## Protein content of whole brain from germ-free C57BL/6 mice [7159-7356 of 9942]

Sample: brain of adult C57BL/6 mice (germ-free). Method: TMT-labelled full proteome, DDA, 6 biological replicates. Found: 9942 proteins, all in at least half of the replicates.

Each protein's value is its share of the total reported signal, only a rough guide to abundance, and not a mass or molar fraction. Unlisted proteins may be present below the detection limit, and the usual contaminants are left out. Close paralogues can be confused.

7159. Q8R3Y5, Uncharacterized protein C19orf47 homolog	5.4 ppm
7160. Mrpl18, Large ribosomal subunit protein uL18m [Q9CQL5]	5.4 ppm
7161. Cybc1, Cytochrome b-245 chaperone 1 [Q3TYS2]	5.4 ppm
7162. Lsp1, Lymphocyte-specific protein 1 [P19973]	5.4 ppm
7163. Frzb, Secreted frizzled-related protein 3 [P97401]	5.4 ppm
7164. Ankrd11, Ankyrin repeat domain-containing protein 11 [E9Q4F7]	5.4 ppm
7165. Iffo1, Non-homologous end joining factor IFFO1 [Q8BXL9]	5.4 ppm
7166. Med23, Mediator of RNA polymerase II transcription subunit 23 [Q80YQ2]	5.4 ppm
7167. Ttc4, Tetratricopeptide repeat protein 4 [Q8R3H9]	5.4 ppm
7168. Glt28d2, N-acetylglucosaminyldiphosphodolichol N-acetylglucosaminyltransferase [Q8BML3]	5.4 ppm
7169. Cdr2, Cerebellar degeneration-related protein 2 [P97817]	5.4 ppm
7170. Dennd3, DENN domain-containing protein 3 [A2RT67]	5.4 ppm
7171. Kcnk2, Potassium channel subfamily K member 2 [P97438]	5.4 ppm
7172. Heatr6, HEAT repeat-containing protein 6 [Q6P1G0]	5.4 ppm
7173. Nfrkb, Nuclear factor related to kappa-B-binding protein [Q6PIJ4]	5.4 ppm
7174. Pigo, GPI ethanolamine phosphate transferase 3, catalytic subunit [Q9JJI6]	5.3 ppm
7175. Arl1, ADP-ribosylation factor-like protein 1 [P61211]	5.3 ppm
7176. Epc2, Enhancer of polycomb homolog 2 [Q8C0I4]	5.3 ppm
7177. Slc6a15, Sodium-dependent neutral amino acid transporter B(0)AT2 [Q8BG16]	5.3 ppm
7178. Efhd1, EF-hand domain-containing protein D1 [Q9D4J1]	5.3 ppm
7179. Znf622, Cytoplasmic 60S subunit biogenesis factor ZNF622 [Q91VY9]	5.3 ppm
7180. Bet1l, BET1-like protein [O35153]	5.3 ppm
7181. Caap1, Caspase activity and apoptosis inhibitor 1 [Q8VDY9]	5.3 ppm
7182. Gpx7, Glutathione peroxidase 7 [Q99LJ6]	5.3 ppm
7183. Ighmbp2, DNA-binding protein SMUBP-2 [P40694]	5.3 ppm
7184. Hif1an, Hypoxia-inducible factor 1-alpha inhibitor [Q8BLR9]	5.3 ppm
7185. Naglu, Alpha-N-acetylglucosaminidase [O88325]	5.3 ppm
7186. Plcxd2, PI-PLC X domain-containing protein 2 [B2RXA1]	5.3 ppm
7187. Borcs7, BLOC-1-related complex subunit 7 [Q9CRC6]	5.3 ppm
7188. Rfesd, Rieske domain-containing protein [Q8K2P6]	5.3 ppm
7189. Noc2l, Nucleolar complex protein 2 homolog [Q9WV70]	5.3 ppm
7190. Tbl3, Transducin beta-like protein 3 [Q8C4J7]	5.3 ppm
7191. Cept1, Choline/ethanolaminephosphotransferase 1 [Q8BGS7]	5.3 ppm
7192. Snx8, Sorting nexin-8 [Q8CFD4]	5.3 ppm
7193. Topbp1, DNA topoisomerase 2-binding protein 1 [Q6ZQF0]	5.3 ppm
7194. Pcmtd2, Protein-L-isoaspartate O-methyltransferase domain-containing protein 2 [Q8BHD8]	5.3 ppm
7195. Sap30bp, SAP30-binding protein [Q02614]	5.3 ppm
7196. Idnk, Probable gluconokinase [Q8R0J8]	5.3 ppm
7197. Aif1l, Allograft inflammatory factor 1-like [Q9EQX4]	5.3 ppm
7198. Grwd1, Glutamate-rich WD repeat-containing protein 1 [Q810D6]	5.3 ppm
7199. Serf2, Small EDRK-rich factor 2 [P84102]	5.3 ppm
7200. Ercc3, General transcription and DNA repair factor IIH helicase/translocase subunit XPB [P49135]	5.3 ppm
7201. Hs6st3, Heparan-sulfate 6-O-sulfotransferase 3 [Q9QYK4]	5.3 ppm
7202. Mthfd2l, Bifunctional methylenetetrahydrofolate dehydrogenase/cyclohydrolase 2, mitochondrial [D3YZG8]	5.3 ppm
7203. Nphp1, Nephrocystin-1 [Q9QY53]	5.3 ppm
7204. Yipf3, Protein YIPF3 [Q3UDR8]	5.3 ppm
7205. Mrps10, Small ribosomal subunit protein uS10m [Q80ZK0]	5.3 ppm
7206. Nrf1, Nuclear respiratory factor 1 [Q9WU00]	5.3 ppm
7207. Brix1, Ribosome biogenesis protein BRX1 homolog [Q9DCA5]	5.3 ppm
7208. Btd, Biotinidase [Q8CIF4]	5.2 ppm
7209. Mfhas1, Malignant fibrous histiocytoma-amplified sequence 1 homolog [Q3V1N1]	5.2 ppm
7210. Cyp2a5, Cytochrome P450 2A5 [P20852]	5.2 ppm
7211. Ostc, Oligosaccharyltransferase complex subunit OSTC [Q78XF5]	5.2 ppm
7212. Nudt8, Mitochondrial coenzyme A diphosphatase NUDT8 [Q9CR24]	5.2 ppm
7213. Zbtb4, Zinc finger and BTB domain-containing protein 4 [Q5F293]	5.2 ppm
7214. Ttc9c, Tetratricopeptide repeat protein 9C [Q810A3]	5.2 ppm
7215. Q91WD4, UPF0415 protein C7orf25 homolog	5.2 ppm
7216. Hpd, 4-hydroxyphenylpyruvate dioxygenase [P49429]	5.2 ppm
7217. Ccdc92b, Coiled-coil domain-containing 92B [Q5SUE3]	5.2 ppm
7218. Xylb, Xylulose kinase [Q3TNA1]	5.2 ppm
7219. Zhx2, Zinc fingers and homeoboxes protein 2 [Q8C0C0]	5.2 ppm
7220. Rpgrip1l, Protein fantom [Q8CG73]	5.2 ppm
7221. Ptpru, Receptor-type tyrosine-protein phosphatase U [B1AUH1]	5.2 ppm
7222. Mga, MAX gene-associated protein [A2AWL7]	5.2 ppm
7223. Thg1l, Probable tRNA(His) guanylyltransferase [Q9CY52]	5.2 ppm
7224. Sdc1, Syndecan-1 [P18828]	5.2 ppm
7225. Lamc3, Laminin subunit gamma-3 [Q9R0B6]	5.2 ppm
7226. Nwd1, NACHT domain- and WD repeat-containing protein 1 [A6H603]	5.2 ppm
7227. Syf2, Pre-mRNA-splicing factor SYF2 [Q9D198]	5.2 ppm
7228. Gal3st3, Galactose-3-O-sulfotransferase 3 [P61315]	5.2 ppm
7229. Mapk8ip2, C-Jun-amino-terminal kinase-interacting protein 2 [Q9ERE9]	5.2 ppm
7230. Trim56, E3 ubiquitin-protein ligase TRIM56 [Q80VI1]	5.2 ppm
7231. Mllt11, Protein AF1q [P97783]	5.2 ppm
7232. Ints14, Integrator complex subunit 14 [Q8R3P6]	5.2 ppm
7233. D2hgdh, D-2-hydroxyglutarate dehydrogenase, mitochondrial [Q8CIM3]	5.2 ppm
7234. Znf219, Zinc finger protein 219 [Q6IQX8]	5.2 ppm
7235. Steap3, Metalloreductase STEAP3 [Q8CI59]	5.2 ppm
7236. Pold2, DNA polymerase delta subunit 2 [O35654]	5.2 ppm
7237. Clic5, Chloride intracellular channel protein 5 [Q8BXK9]	5.2 ppm
7238. Cxcl14, C-X-C motif chemokine 14 [Q9WUQ5]	5.2 ppm
7239. Nr2f6, Nuclear receptor subfamily 2 group F member 6 [P43136]	5.2 ppm
7240. Traf6, TNF receptor-associated factor 6 [P70196]	5.2 ppm
7241. Dusp28, Dual specificity phosphatase 28 [Q8BTR5]	5.2 ppm
7242. Akr1c6, Estradiol 17 beta-dehydrogenase 5 [P70694]	5.2 ppm
7243. Irak1, Interleukin-1 receptor-associated kinase 1 [Q62406]	5.2 ppm
7244. Cox4i2, Cytochrome c oxidase subunit 4 isoform 2, mitochondrial [Q91W29]	5.2 ppm
7245. Plpp1, Phospholipid phosphatase 1 [Q61469]	5.2 ppm
7246. Wdr70, WD repeat-containing protein 70 [Q3TWF6]	5.1 ppm
7247. Nudt17, m7GpppN-mRNA hydrolase NUDT17 [Q9CWD3]	5.1 ppm
7248. Pter, N-acetyltaurine hydrolase [Q60866]	5.1 ppm
7249. Ppbp, Chemokine subfamily B Cys-X-Cys [Q9EQI5]	5.1 ppm
7250. Mrpl20, Large ribosomal subunit protein bL20m [Q9CQL4]	5.1 ppm
7251. Slco3a1, Solute carrier organic anion transporter family member 3A1 [Q8R3L5]	5.1 ppm
7252. Sh2d3c, SH2 domain-containing protein 3C [Q9QZS8]	5.1 ppm
7253. Enpp4, Bis(5'-adenosyl)-triphosphatase enpp4 [Q8BTJ4]	5.1 ppm
7254. Bmal1, Basic helix-loop-helix ARNT-like protein 1 [Q9WTL8]	5.1 ppm
7255. Fbxo11, F-box only protein 11 [Q7TPD1]	5.1 ppm
7256. Slc29a2, Equilibrative nucleoside transporter 2 [Q61672]	5.1 ppm
7257. COA4, Cytochrome c oxidase assembly factor 4 homolog, mitochondrial [Q8BT51]	5.1 ppm
7258. Ca10, Carbonic anhydrase-related protein 10 [P61215]	5.1 ppm
7259. Sgcd, Delta-sarcoglycan [P82347]	5.1 ppm
7260. Marchf5, E3 ubiquitin-protein ligase MARCHF5 [Q3KNM2]	5.1 ppm
7261. Nbn, Nibrin [Q9R207]	5.1 ppm
7262. Bmpr1a, Bone morphogenetic protein receptor type-1A [P36895]	5.1 ppm
7263. Cox18, Cytochrome c oxidase assembly protein COX18, mitochondrial [Q8VC74]	5.1 ppm
7264. Ret, Proto-oncogene tyrosine-protein kinase receptor Ret [P35546]	5.1 ppm
7265. Fundc1, FUN14 domain-containing protein 1 [Q9DB70]	5.1 ppm
7266. Gpr155, Lysosomal cholesterol signaling protein [A2AWR3]	5.1 ppm
7267. Ada, Adenosine deaminase [P03958]	5.1 ppm
7268. Vash1, Tubulinyl-Tyr carboxypeptidase 1 [Q8C1W1]	5.1 ppm
7269. Klhl20, Kelch-like protein 20 [Q8VCK5]	5.1 ppm
7270. Tbc1d8, TBC1 domain family member 8 [Q9Z1A9]	5.1 ppm
7271. Pcdhb16, Protocadherin beta 16 [Q91Y03]	5.1 ppm
7272. Bcl9l, B-cell CLL/lymphoma 9-like protein [Q67FY2]	5.1 ppm
7273. Rsbn1l, Round spermatid basic protein 1-like [D3Z0K6]	5.1 ppm
7274. Slc29a1, Equilibrative nucleoside transporter 1 [Q9JIM1]	5.1 ppm
7275. Zdhhc14, Palmitoyltransferase ZDHHC14 [Q8BQQ1]	5.1 ppm
7276. Mrpl51, Large ribosomal subunit protein mL51 [Q9CPY1]	5.1 ppm
7277. Fam168a, Protein FAM168A [Q8BGZ2]	5.1 ppm
7278. Nle1, Notchless protein homolog 1 [Q8VEJ4]	5.1 ppm
7279. Gtf2h2, General transcription factor IIH subunit 2 [Q9JIB4]	5.1 ppm
7280. Tmlhe, Trimethyllysine dioxygenase, mitochondrial [Q91ZE0]	5.1 ppm
7281. Znf536, Zinc finger protein 536 [Q8K083]	5.1 ppm
7282. Ndst1, Bifunctional heparan sulfate N-deacetylase/N-sulfotransferase 1 [Q3UHN9]	5.1 ppm
7283. Serinc5, Serine incorporator 5 [Q8BHJ6]	5.1 ppm
7284. Gm56451, Predicted gene, 56451 [A0A338P6I9]	5.1 ppm
7285. Chchd7, Coiled-coil-helix-coiled-coil-helix domain-containing protein 7 [Q8K2Q5]	5 ppm
7286. Dcx, Neuronal migration protein doublecortin [O88809]	5 ppm
7287. Zfp738, Zinc finger protein 738 [B8JJX8]	5 ppm
7288. Atp12a, Potassium-transporting ATPase alpha chain 2 [Q9Z1W8]	5 ppm
7289. Inhca, Inhibitor of carbonic anhydrase [Q9DBD0]	5 ppm
7290. Bop1, Ribosome biogenesis protein BOP1 [P97452]	5 ppm
7291. Pkp2, Plakophilin-2 [Q9CQ73]	5 ppm
7292. Pex12, Peroxisome assembly protein 12 [Q8VC48]	5 ppm
7293. Rundc3b, RUN domain-containing protein 3B [Q6PDC0]	5 ppm
7294. Trim62, E3 ubiquitin-protein ligase TRIM62 [Q80V85]	5 ppm
7295. Mmtag2, Multiple myeloma tumor-associated protein 2 homolog [Q99LX5]	5 ppm
7296. Rbmx2, RNA-binding motif protein, X-linked 2 [Q8R0F5]	5 ppm
7297. Srbd1, S1 RNA-binding domain-containing protein 1 [Q497V5]	5 ppm
7298. Ncf1, Neutrophil cytosol factor 1 [Q09014]	5 ppm
7299. Neu1, Sialidase-1 [O35657]	5 ppm
7300. Recql, ATP-dependent DNA helicase Q1 [Q9Z129]	5 ppm
7301. Plekha3, Pleckstrin homology domain-containing family A member 3 [Q9ERS4]	5 ppm
7302. Mideas, Mitotic deacetylase-associated SANT domain protein [E9Q2I4]	5 ppm
7303. Tlcd1, TLC domain-containing protein 1 [Q99JT6]	5 ppm
7304. Arel1, Apoptosis-resistant E3 ubiquitin protein ligase 1 [Q8CHG5]	5 ppm
7305. Trim37, E3 ubiquitin-protein ligase TRIM37 [Q6PCX9]	5 ppm
7306. Engase, Cytosolic endo-beta-N-acetylglucosaminidase [Q8BX80]	5 ppm
7307. Minar2, Major intrinsically disordered NOTCH2-binding receptor 1-like homolog [Q8C4X7]	5 ppm
7308. Nsmce2, E3 SUMO-protein ligase NSE2 [Q91VT1]	5 ppm
7309. Lpin1, Phosphatidate phosphatase LPIN1 [Q91ZP3]	5 ppm
7310. Mrpl54, Large ribosomal subunit protein mL54 [Q9CPW3]	5 ppm
7311. Kif13a, Kinesin-like protein KIF13A [Q9EQW7]	4.9 ppm
7312. Cfap74, Cilia- and flagella-associated protein 74 [Q3UY96]	4.9 ppm
7313. Ift52, Intraflagellar transport protein 52 homolog [Q62559]	4.9 ppm
7314. Slit3, Slit homolog 3 protein [Q9WVB4]	4.9 ppm
7315. Exosc2, Exosome complex component RRP4 [Q8VBV3]	4.9 ppm
7316. Dhtkd1, 2-oxoadipate dehydrogenase complex component E1 [A2ATU0]	4.9 ppm
7317. Gtpbp10, GTP-binding protein 10 [Q8K013]	4.9 ppm
7318. Serhl, Serine hydrolase-like protein [Q9EPB5]	4.9 ppm
7319. Dnah10, Dynein, axonemal, heavy chain 10 [D3YYQ8]	4.9 ppm
7320. Taf12, Transcription initiation factor TFIID subunit 12 [Q8VE65]	4.9 ppm
7321. Nsun6, tRNA (cytosine(72)-C(5))-methyltransferase NSUN6 [Q7TS68]	4.9 ppm
7322. Rnase4, Ribonuclease 4 [Q9JJH1]	4.9 ppm
7323. Znf655, Zinc finger protein 655 [Q9CZP3]	4.9 ppm
7324. Tyw3, tRNA wybutosine-synthesizing protein 3 homolog [Q8BSA9]	4.9 ppm
7325. Clp1, Polyribonucleotide 5'-hydroxyl-kinase Clp1 [Q99LI9]	4.9 ppm
7326. Etfrf1, Electron transfer flavoprotein regulatory factor 1 [Q91V16]	4.9 ppm
7327. Cd55, Complement decay-accelerating factor, GPI-anchored [Q61475]	4.9 ppm
7328. Jam2, Junctional adhesion molecule B [Q9JI59]	4.9 ppm
7329. Nip7, 60S ribosome subunit biogenesis protein NIP7 homolog [Q9CXK8]	4.9 ppm
7330. Dscam, Cell adhesion molecule DSCAM [Q9ERC8]	4.9 ppm
7331. Cnot6l, CCR4-NOT transcription complex subunit 6-like [Q8VEG6]	4.9 ppm
7332. Rab26, Ras-related protein Rab-26 [Q504M8]	4.9 ppm
7333. Ptgr1, Prostaglandin reductase 1 [Q91YR9]	4.9 ppm
7334. Meaf6, Chromatin modification-related protein MEAF6 [Q2VPQ9]	4.9 ppm
7335. Ptdss1, Phosphatidylserine synthase 1 [Q99LH2]	4.9 ppm
7336. Nelfcd, Negative elongation factor D [Q922L6]	4.9 ppm
7337. Ctu1, Cytoplasmic tRNA 2-thiolation protein 1 [Q99J10]	4.9 ppm
7338. Pex3, Peroxisomal biogenesis factor 3 [Q9QXY9]	4.9 ppm
7339. Shmt1, Serine hydroxymethyltransferase, cytosolic [P50431]	4.9 ppm
7340. Taf11, Transcription initiation factor TFIID subunit 11 [Q99JX1]	4.9 ppm
7341. rp9, Retinitis pigmentosa 9 protein homolog [P97762]	4.9 ppm
7342. Tbc1d32, Protein broad-minded [Q3URV1]	4.9 ppm
7343. Chst1, Carbohydrate sulfotransferase 1 [Q9EQC0]	4.9 ppm
7344. Tmem200a, Transmembrane protein 200A [Q8C817]	4.9 ppm
7345. Zfp180, Zinc finger protein 180 [Q6NZI9]	4.9 ppm
7346. Bap1, Ubiquitin carboxyl-terminal hydrolase BAP1 [Q99PU7]	4.9 ppm
7347. Slc22a8, Organic anion transporter 3 [O88909]	4.9 ppm
7348. Znf687, Zinc finger protein 687 [Q9D2D7]	4.9 ppm
7349. Tnrc6c, Trinucleotide repeat-containing gene 6C protein [Q3UHC0]	4.9 ppm
7350. Ggt5, Glutathione hydrolase 5 proenzyme [Q9Z2A9]	4.9 ppm
7351. Epn3, Epsin-3 [Q91W69]	4.9 ppm
7352. Eif1ad, Probable RNA-binding protein EIF1AD [Q3THJ3]	4.9 ppm
7353. Tmem192, Transmembrane protein 192 [Q9CXT7]	4.8 ppm
7354. Hexim1, Protein HEXIM1 [Q8R409]	4.8 ppm
7355. Senp8, Sentrin-specific protease 8 [Q9D2Z4]	4.8 ppm
7356. Ccdc137, Coiled-coil domain-containing protein 137 [Q8R0K4]	4.8 ppm